# Rattus norvegicus Haus8 (HAUS augmin-like complex subunit 8)

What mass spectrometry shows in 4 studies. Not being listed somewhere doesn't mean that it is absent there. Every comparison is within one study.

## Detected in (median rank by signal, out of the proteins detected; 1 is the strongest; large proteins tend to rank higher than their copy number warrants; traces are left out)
* heart primordium [no. 3500 of 7200 (1 study)]
* primitive heart tube [no. 3600 of 7100 (1 study)]
* neurointermediate lobe of pituitary [no. 5200 of 7800 (1 study)]
* INS-1E cells [no. 6600 of 10000 (1 study)]

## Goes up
* ATG5 knockout vs wild type, in rat PC12 cells (total cell lysate): 2.1× (n=3)

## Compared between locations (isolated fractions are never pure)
* cytoplasm vs total lysate, in Rattus norvegicus INS-1E cells: 1.7× higher (n=3)